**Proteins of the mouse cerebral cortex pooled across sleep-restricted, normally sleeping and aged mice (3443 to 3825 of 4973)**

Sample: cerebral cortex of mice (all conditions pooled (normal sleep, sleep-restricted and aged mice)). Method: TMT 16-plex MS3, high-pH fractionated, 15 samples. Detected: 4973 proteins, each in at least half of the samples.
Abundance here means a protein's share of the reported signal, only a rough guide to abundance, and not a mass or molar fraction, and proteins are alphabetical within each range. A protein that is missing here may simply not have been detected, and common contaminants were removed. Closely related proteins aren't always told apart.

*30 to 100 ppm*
• 2310061I04Rik (RIKEN cDNA 2310061I04 gene)
• Aamp (Angio-associated migratory cell protein)
• Abca2 (ATP-binding cassette sub-family A member 2)
• Abcb9 (ABC-type oligopeptide transporter ABCB9)
• Abcc8 (ATP-binding cassette sub-family C member 8)
• Abhd17b (Alpha/beta hydrolase domain-containing protein 17B)
• Abhd17c (Alpha/beta hydrolase domain-containing protein 17C)
• Abl2 (Tyrosine-protein kinase ABL2)
• Abracl (Costars family protein ABRACL)
• Acap3 (Arf-GAP with coiled-coil, ANK repeat and PH domain-containing protein)
• Adar (Double-stranded RNA-specific adenosine deaminase)
• Adra2a (Alpha-2A adrenergic receptor)
• Agbl4 (Cytosolic carboxypeptidase 6)
• Agpat5 (1-acyl-sn-glycerol-3-phosphate acyltransferase epsilon)
• Agtpbp1 (Cytosolic carboxypeptidase 1)
• Aida (Axin interactor, dorsalization-associated protein)
• Akt1 (RAC-alpha serine/threonine-protein kinase)
• Amigo1 (Amphoterin-induced protein 1)
• Anapc1 (Anaphase-promoting complex subunit 1)
• Ankrd29 (Ankyrin repeat domain 29)
• Anp32e (Acidic leucine-rich nuclear phosphoprotein 32 family member E)
• Anxa4 (Annexin A4)
• Arf4 (ADP-ribosylation factor 4)
• Arfgap3 (ADP-ribosylation factor GTPase-activating protein 3)
• Arhgap25 (Rho GTPase-activating protein 25)
• Arhgap33 (Rho GTPase-activating protein 33)
• Arhgef1 (Rho guanine nucleotide exchange factor 1)
• Arid1b (AT-rich interactive domain-containing protein 1B)
• Arnt2 (Aryl hydrocarbon receptor nuclear translocator 2)
• Arsb (Arylsulfatase B)
• Asphd2 (Aspartate beta-hydroxylase domain-containing protein 2)
• Ate1 (Arginyl-tRNA--protein transferase 1)
• Atp5if1 (ATPase inhibitor, mitochondrial)
• Atp6v0c (V-type proton ATPase 16 kDa proteolipid subunit c)
• Atp8a2 (Phospholipid-transporting ATPase IB)
• B4galnt1 (Beta-1,4 N-acetylgalactosaminyltransferase 1)
• Bag3 (BAG family molecular chaperone regulator 3)
• Banf1 (Barrier-to-autointegration factor)
• Becn1 (Beclin-1)
• Bri3bp (BRI3-binding protein)
• Ca1 (Carbonic anhydrase 1)
• Ca10 (Carbonic anhydrase-related protein 10)
• Cab39l (Calcium-binding protein 39-like)
• Camk1 (Calcium/calmodulin-dependent protein kinase type 1)
• Cavin1 (Caveolae-associated protein 1)
• Cavin2 (Caveolae-associated protein 2)
• Ccdc127 (Coiled-coil domain-containing protein 127)
• Cd151 (CD151 antigen)
• Cdc16 (Cell division cycle protein 16 homolog)
• Cdc42ep4 (Cdc42 effector protein 4)
• Cdipt (CDP-diacylglycerol--inositol 3-phosphatidyltransferase)
• Cdk5rap3 (CDK5 regulatory subunit-associated protein 3)
• Cds1 (Phosphatidate cytidylyltransferase 1)
• Celf4 (CUGBP Elav-like family member 4)
• Cfdp1 (Craniofacial development protein 1)
• Chat (Choline O-acetyltransferase)
• Chkb (Choline/ethanolamine kinase)
• Chmp1a (Charged multivesicular body protein 1a)
• Chmp3 (Charged multivesicular body protein 3)
• Chmp5 (Charged multivesicular body protein 5)
• Chp1 (Calcineurin B homologous protein 1)
• Cldnd1 (Claudin domain-containing protein 1)
• Cnn3 (Calponin-3)
• Cnot2 (CCR4-NOT transcription complex subunit 2)
• Cnot7 (CCR4-NOT transcription complex subunit 7)
• Cnpy2 (Protein canopy homolog 2)
• Cnst (Consortin)
• Cobl (Protein cordon-bleu)
• Cog5 (Conserved oligomeric Golgi complex subunit 5)
• Col1a1 (Collagen alpha-1(I) chain)
• Commd10 (COMM domain-containing protein 10)
• Commd3 (COMM domain-containing protein 3)
• Commd5 (COMM domain-containing protein 5)
• Cops7b (COP9 signalosome complex subunit 7b)
• Cops8 (COP9 signalosome complex subunit 8)
• Cox7a2l (Cytochrome c oxidase subunit 7A2-like, mitochondrial)
• Cpox (Oxygen-dependent coproporphyrinogen-III oxidase, mitochondrial)
• Cpped1 (Serine/threonine-protein phosphatase CPPED1)
• Crtc1 (CREB-regulated transcription coactivator 1)
• Csnk1g1 (Casein kinase I isoform gamma-1)
• Cstf2 (Cleavage stimulation factor subunit 2)
• Dcaf7 (DDB1- and CUL4-associated factor 7)
• Dcakd (Dephospho-CoA kinase domain-containing protein)
• Ddhd1 (Phospholipase DDHD1)
• Ddx19a (ATP-dependent RNA helicase DDX19A)
• Ddx50 (ATP-dependent RNA helicase DDX50)
• Dner (Delta and Notch-like epidermal growth factor-related receptor)
• Dus3l (tRNA-dihydrouridine(47) synthase [NAD(P)(+)]-like)
• Dynlt3 (Dynein light chain Tctex-type 3)
• Dyrk1a (Dual specificity tyrosine-phosphorylation-regulated kinase 1A)
• Ecsit (Evolutionarily conserved signaling intermediate in Toll pathway, mitochondrial)
• Eeig1 (Early estrogen-induced gene 1 protein)
• Eif1/Eif1b (Eukaryotic translation initiation factor 1)
• Eif2b2 (Translation initiation factor eIF2B subunit beta)
• Eif4h (Eukaryotic translation initiation factor 4H)
• Elp3 (Elongator complex protein 3)
• Emc10 (ER membrane protein complex subunit 10)
• Entpd1 (Ectonucleoside triphosphate diphosphohydrolase 1)
• Erbb4 (Receptor tyrosine-protein kinase erbB-4)
• Exd2 (Exonuclease 3'-5' domain-containing protein 2)
• Fam120b (Constitutive coactivator of peroxisome proliferator-activated receptor gamma)
• Fam210a (Protein FAM210A)
• Fam234a (Protein FAM234A)
• Fam234b (Protein FAM234B)
• Fbl (rRNA 2'-O-methyltransferase fibrillarin)
• Fbrsl1 (Fibrosin-like 1)
• Fbxo3 (F-box only protein 3)
• Ferry3 (FERRY endosomal RAB5 effector complex subunit 3)
• Fhip2a (FHF complex subunit HOOK interacting protein 2A)
• Fibp (Acidic fibroblast growth factor intracellular-binding protein)
• Foxk1 (Forkhead box protein K1)
• Gatb (Glutamyl-tRNA(Gln) amidotransferase subunit B, mitochondrial)
• Gbp2 (Guanylate-binding protein 2)
• Gdpgp1 (GDP-D-glucose phosphorylase 1)
• Gid8 (Glucose-induced degradation protein 8 homolog)
• Gipc1 (PDZ domain-containing protein GIPC1)
• Glrx5 (Glutaredoxin-related protein 5, mitochondrial)
• Gmppa (Mannose-1-phosphate guanylyltransferase regulatory subunit alpha)
• Gmpr2 (GMP reductase 2)
• Gng4 (Guanine nucleotide-binding protein G(I)/G(S)/G(O) subunit gamma-4)
• Gopc (Golgi-associated PDZ and coiled-coil motif-containing protein)
• Gpt2 (Alanine aminotransferase 2)
• Gramd4 (GRAM domain-containing protein 4)
• Grip1 (Glutamate receptor-interacting protein 1)
• Grk3 (G protein-coupled receptor kinase 3)
• Grm8 (Metabotropic glutamate receptor 8)
• Grsf1 (G-rich sequence factor 1)
• Gsg1l (Germ cell-specific gene 1-like protein)
• Gstt1 (Glutathione S-transferase theta-1)
• H3-3a/H3c2/H3c1/… (Histone H3.3)
• Hace1 (E3 ubiquitin-protein ligase HACE1)
• Haghl (Hydroxyacylglutathione hydrolase-like protein)
• Hap1 (Huntingtin-associated protein 1)
• Hbs1l (HBS1-like protein)
• Hdac4 (Histone deacetylase 4)
• Hexa (Beta-hexosaminidase subunit alpha)
• Hmbs (Porphobilinogen deaminase)
• Homer2 (Homer protein homolog 2)
• Hook1 (Protein Hook homolog 1)
• Hp (Haptoglobin)
• Hpcal1 (Hippocalcin-like protein 1)
• Hspb1 (Heat shock protein beta-1)
• Igf2r (Cation-independent mannose-6-phosphate receptor)
• Ighg2c (Immunoglobulin heavy constant gamma 2C)
• Igkc (Immunoglobulin kappa constant)
• Il1rapl1 (Interleukin-1 receptor accessory protein-like 1)
• Ipcef1 (Interactor protein for cytohesin exchange factors 1)
• Isca1 (Iron-sulfur cluster assembly 1 homolog, mitochondrial)
• Itih3 (Inter-alpha-trypsin inhibitor heavy chain H3)
• Jagn1 (Protein jagunal homolog 1)
• Jakmip1 (Janus kinase and microtubule-interacting protein 1)
• Jakmip2 (Janus kinase and microtubule interacting protein 2)
• Jakmip3 (Janus kinase and microtubule-interacting protein 3)
• Jam2 (Junctional adhesion molecule B)
• Jph1 (Junctophilin-1)
• Jpt1 (Jupiter microtubule associated homolog 1)
• Kcnc2 (Voltage-gated potassium channel KCNC2)
• Kcnd3 (A-type voltage-gated potassium channel KCND3)
• Kcnn2 (Small conductance calcium-activated potassium channel protein 2)
• Kcnt1 (Potassium channel subfamily T member 1)
• Kctd4 (BTB/POZ domain-containing protein KCTD4)
• Kdsr (3-ketodihydrosphingosine reductase)
• Kit (Mast/stem cell growth factor receptor Kit)
• Kpna6 (Importin subunit alpha-7)
• Lactb2 (Endoribonuclease LACTB2)
• Lama1 (Laminin subunit alpha-1)
• Lama4 (Laminin subunit alpha-4)
• Lamtor2 (Ragulator complex protein LAMTOR2)
• Larp4b (La-related protein 4B)
• Letmd1 (LETM1 domain-containing protein 1)
• Lman2l (VIP36-like protein)
• Lmbrd2 (G-protein coupled receptor-associated protein LMBRD2)
• Lmcd1 (LIM and cysteine-rich domains protein 1)
• Lrfn1 (Leucine-rich repeat and fibronectin type III domain-containing protein 1)
• Lrrc8b (Volume-regulated anion channel subunit LRRC8B)
• Ltn1 (E3 ubiquitin-protein ligase listerin)
• Lzts1 (Leucine zipper putative tumor suppressor 1)
• Macrod2 (ADP-ribose glycohydrolase MACROD2)
• Maged2 (Melanoma-associated antigen D1)
• Map4k5 (Mitogen-activated protein kinase kinase kinase kinase 5)
• Matk (Megakaryocyte-associated tyrosine-protein kinase)
• Mdga2 (MAM domain-containing glycosylphosphatidylinositol anchor protein 2)
• Mfge8 (Lactadherin)
• Mmaa (Methylmalonic aciduria type A homolog, mitochondrial)
• Mrpl47 (Large ribosomal subunit protein uL29m)
• Mrps23 (Small ribosomal subunit protein mS23)
• Mrps26 (Small ribosomal subunit protein mS26)
• Mrps35 (Small ribosomal subunit protein mS35)
• Mrps6 (Small ribosomal subunit protein bS6m)
• Mtif2 (Translation initiation factor IF-2, mitochondrial)
• Mtmr6 (Phosphatidylinositol-3,5-bisphosphate 3-phosphatase MTMR6)
• Mtrex (Exosome RNA helicase MTR4)
• Mvb12b (Multivesicular body subunit 12B)
• Mvp (Major vault protein)
• Myo1c (Unconventional myosin-Ic)
• Naa30 (N-alpha-acetyltransferase 30)
• Nacad (NAC-alpha domain-containing protein 1)
• Nadk2 (NAD kinase 2, mitochondrial)
• Napepld (N-acyl-phosphatidylethanolamine-hydrolyzing phospholipase D)
• Nat10 (RNA cytidine acetyltransferase)
• Ndel1 (Nuclear distribution protein nudE-like 1)
• Ndufaf3 (NADH dehydrogenase [ubiquinone] 1 alpha subcomplex assembly factor 3)
• Necap2 (Adaptin ear-binding coat-associated protein 2)
• Nek7 (Serine/threonine-protein kinase Nek7)
• Nek9 (Serine/threonine-protein kinase Nek9)
• Nemf (Ribosome quality control complex subunit NEMF)
• Nherf2 (Na(+)/H(+) exchange regulatory cofactor NHE-RF2)
• Nhp2 (H/ACA ribonucleoprotein complex subunit 2)
• Npc1 (NPC intracellular cholesterol transporter 1)
• Nrp2 (Neuropilin-2)
• Nsdhl (Sterol-4-alpha-carboxylate 3-dehydrogenase, decarboxylating)
• Ntng1 (Netrin-G1)
• Ntrk3 (NT-3 growth factor receptor)
• Nudt16 (U8 snoRNA-decapping enzyme)
• Nup107 (Nuclear pore complex protein Nup107)
• Nup133 (Nuclear pore complex protein Nup133)
• Nup214 (Nuclear pore complex protein Nup214)
• Nxf1 (Nuclear RNA export factor 1)
• Osbpl3 (Oxysterol-binding protein-related protein 3)
• Oxa1l (Mitochondrial inner membrane protein OXA1L)
• P33monox (Putative monooxygenase p33MONOX)
• Paip2b/Paip2 (Polyadenylate-binding protein-interacting protein 2B)
• Pals1 (Protein PALS1)
• Papss1 (Bifunctional 3'-phosphoadenosine 5'-phosphosulfate synthase 1)
• Pars2 (Probable proline--tRNA ligase, mitochondrial)
• Pcsk2 (Neuroendocrine convertase 2)
• Pdlim1 (PDZ and LIM domain protein 1)
• Pfdn6 (Prefoldin subunit 6)
• Phactr2 (Phosphatase and actin regulator)
• Phaf1 (Phagosome assembly factor 1)
• Pi4k2a (Phosphatidylinositol 4-kinase type 2-alpha)
• Pip5k1a (Phosphatidylinositol 4-phosphate 5-kinase type-1 alpha)
• Plscr3 (Phospholipid scramblase 3)
• Pnpo (Pyridoxine-5'-phosphate oxidase)
• Ppip5k1 (Inositol hexakisphosphate and diphosphoinositol-pentakisphosphate kinase 1)
• Ppox (Protoporphyrinogen oxidase)
• Ppp4r4 (Serine/threonine-protein phosphatase 4 regulatory subunit 4)
• Pptc7 (Protein phosphatase PTC7 homolog)
• Praf2 (PRA1 family protein 2)
• Prelid3a (PRELI domain containing protein 3A)
• Prkg2 (cGMP-dependent protein kinase 2)
• Prrc1 (Protein PRRC1)
• Psmd9 (26S proteasome non-ATPase regulatory subunit 9)
• Ptar1 (Protein prenyltransferase alpha subunit repeat containing 1)
• Ptprt (Receptor-type tyrosine-protein phosphatase T)
• Q3TQI7 (Splicing factor C9orf78 homolog)
• Q3UE31 (Uncharacterized protein KIAA0930 homolog)
• Q8R092 (Protein C1orf43 homolog)
• Q9D9H8 (Mitochondrial protein C2orf69 homolog)
• Qrsl1 (Glutamyl-tRNA(Gln) amidotransferase subunit A, mitochondrial)
• R3hdm2 (R3H domain-containing protein 2)
• Rab15 (Ras-related protein Rab-15)
• Rab30 (Ras-related protein Rab-30)
• Rab33b (Ras-related protein Rab-33B)
• Rab8b (Ras-related protein Rab-8B)
• Rabggtb (Geranylgeranyl transferase type-2 subunit beta)
• Rbck1 (RanBP-type and C3HC4-type zinc finger-containing protein 1)
• Rbm8a (RNA-binding protein 8A)
• Rbx1 (E3 ubiquitin-protein ligase RBX1)
• Rcan1 (Calcipressin-1)
• Rgs20 (Regulator of G-protein signaling 20)
• Rhof (Rho-related GTP-binding protein RhoF)
• Rhot2 (Mitochondrial Rho GTPase 2)
• Rims3 (Regulating synaptic membrane exocytosis protein 3)
• Rnf123 (E3 ubiquitin-protein ligase RNF123)
• Rnf31 (E3 ubiquitin-protein ligase RNF31)
• Rnps1 (RNA-binding protein with serine-rich domain 1)
• Rock1 (Rho-associated protein kinase 1)
• Rpl22l1 (Ribosomal protein eL22-like 1)
• Rpl37 (Large ribosomal subunit protein eL37)
• Rprd2 (Regulation of nuclear pre-mRNA domain-containing protein 2)
• Rps26 (Small ribosomal subunit protein eS26)
• Rtn4ip1 (NAD(P)H oxidoreductase RTN4IP1, mitochondrial)
• Rundc3a (RUN domain-containing protein 3A)
• Rwdd1 (RWD domain-containing protein 1)
• S100a16 (Protein S100-A16)
• Safb2 (Scaffold attachment factor B2)
• Sar1b (Small COPII coat GTPase SAR1B)
• Sardh (Sarcosine dehydrogenase, mitochondrial)
• Scamp4 (Secretory carrier-associated membrane protein 4)
• Scfd2 (Sec1 family domain-containing protein 2)
• Scg5 (Neuroendocrine protein 7B2)
• Scn8a (Sodium channel protein type 8 subunit alpha)
• Scrg1 (Scrapie-responsive protein 1)
• Sdc4 (Syndecan-4)
• Serinc3 (Serine incorporator 3)
• Serpina1e (Alpha-1-antitrypsin 1-5)
• Sez6 (Seizure protein 6)
• Sez6l (Seizure 6-like protein)
• Sh3bgrl3 (SH3 domain-binding glutamic acid-rich-like protein 3)
• Shisa9 (Protein shisa-9)
• Shoc2 (Leucine-rich repeat protein SHOC-2)
• Sirt5 (NAD-dependent protein deacylase sirtuin-5, mitochondrial)
• Skic3 (Superkiller complex protein 3)
• Slc24a2 (Sodium/potassium/calcium exchanger 2)
• Slc25a19 (Mitochondrial thiamine pyrophosphate carrier)
• Slc29a2 (Equilibrative nucleoside transporter 2)
• Slc35f3 (Solute carrier family 35 member F3)
• Slc6a3 (Sodium-dependent dopamine transporter)
• Slc6a4 (Sodium-dependent serotonin transporter)
• Slc6a9 (Sodium- and chloride-dependent glycine transporter 1)
• Slc7a1 (High affinity cationic amino acid transporter 1)
• Smarcb1 (SWI/SNF-related matrix-associated actin-dependent regulator of chromatin subfamily B member 1)
• Smarce1 (SWI/SNF-related matrix-associated actin-dependent regulator of chromatin subfamily E member 1)
• Smpd4 (Sphingomyelin phosphodiesterase 4)
• Smpdl3b (Acid sphingomyelinase-like phosphodiesterase 3b)
• Snrnp40 (U5 small nuclear ribonucleoprotein 40 kDa protein)
• Snrpe (Small nuclear ribonucleoprotein E)
• Snu13 (NHP2-like protein 1)
• Son (Protein SON)
• Sorcs3 (VPS10 domain-containing receptor SorCS3)
• Spcs2 (Signal peptidase complex subunit 2)
• Spock1 (Testican-1)
• Spred1 (Sprouty-related, EVH1 domain-containing protein 1)
• Srpra (Signal recognition particle receptor subunit alpha)
• Srsf5 (Serine/arginine-rich splicing factor 5)
• Ssr4 (Translocon-associated protein subunit delta)
• St8sia3 (Alpha-N-acetylneuraminate alpha-2,8-sialyltransferase ST8SIA3)
• Stambp (STAM-binding protein)
• Stat1 (Signal transducer and activator of transcription 1)
• Stat3 (Signal transducer and activator of transcription 3)
• Stat5b (Signal transducer and activator of transcription 5B)
• Strada (STE20-related kinase adapter protein alpha)
• Stxbp6 (Syntaxin-binding protein 6)
• Svop (Synaptic vesicle 2-related protein)
• Syt6 (Synaptotagmin-6)
• Tbc1d17 (TBC1 domain family member 17)
• Tecpr2 (Tectonin beta-propeller repeat containing 2)
• Tenm3 (Teneurin-3)
• Tesc (Calcineurin B homologous protein 3)
• Thtpa (Thiamine-triphosphatase)
• Thumpd3 (tRNA (guanine(6)-N(2))-methyltransferase THUMP3)
• Thyn1 (Thymocyte nuclear protein 1)
• Tinagl1 (Tubulointerstitial nephritis antigen-like)
• Tmcc2 (Transmembrane and coiled-coil domains protein 2)
• Tmco1 (Calcium load-activated calcium channel)
• Tmed10 (Transmembrane emp24 domain-containing protein 10)
• Tmed5 (Transmembrane emp24 domain-containing protein 5)
• Tmed8 (Protein TMED8)
• Tmed9 (Transmembrane emp24 domain-containing protein 9)
• Tmem132a (Transmembrane protein 132A)
• Tmem132e (Transmembrane protein 132E)
• Tmem160 (Transmembrane protein 160)
• Tmem259 (Membralin)
• Tmem35a (Novel acetylcholine receptor chaperone)
• Trappc1 (Trafficking protein particle complex subunit 1)
• Trappc3 (Trafficking protein particle complex subunit 3)
• Trappc5 (Trafficking protein particle complex subunit 5)
• Trhde (Thyrotropin-releasing hormone-degrading ectoenzyme)
• Tspyl4 (Testis-specific Y-encoded-like protein 4)
• Tsr2 (Pre-rRNA-processing protein TSR2 homolog)
• Ttc19 (Tetratricopeptide repeat protein 19, mitochondrial)
• Ttc39b (Tetratricopeptide repeat protein 39B)
• Ttc5 (Tetratricopeptide repeat protein 5)
• Ttc9 (Tetratricopeptide repeat protein 9A)
• Ttc9b (Tetratricopeptide repeat protein 9B)
• Tub (Tubby protein)
• Tubgcp3 (Gamma-tubulin complex component 3)
• Ubac1 (Ubiquitin-associated domain-containing protein 1)
• Ubash3b (Ubiquitin-associated and SH3 domain-containing protein B)
• Ube2f (NEDD8-conjugating enzyme UBE2F)
• Ube2r2 (Ubiquitin-conjugating enzyme E2 R2)
• Ube3b (Ubiquitin-protein ligase E3B)
• Ube4a (Ubiquitin conjugation factor E4 A)
• Ubqln2 (Ubiquilin-2)
• Ubtf (Nucleolar transcription factor 1)
• Ubxn2b (UBX domain-containing protein 2B)
• Ufl1 (E3 UFM1-protein ligase 1)
• Umps (Uridine 5'-monophosphate synthase)
• Usp12 (Ubiquitin carboxyl-terminal hydrolase 12)
• Vezt (Vezatin)
• Vps37a (Vacuolar protein sorting-associated protein 37A)
• Vps9d1 (VPS9 domain-containing protein 1)
• Vwf (von Willebrand factor)
• Wasf2 (Actin-binding protein WASF2)
• Wdr45 (WD repeat domain phosphoinositide-interacting protein 4)
• Wdr5 (WD repeat-containing protein 5)
• Wnk3 (Serine/threonine-protein kinase WNK3)
• Wwox (WW domain-containing oxidoreductase)
• Xrn2 (5'-3' exoribonuclease 2)
• Zdhhc5 (Palmitoyltransferase ZDHHC5)
• Zfand2b (AN1-type zinc finger protein 2B)
• Zyx (Zyxin)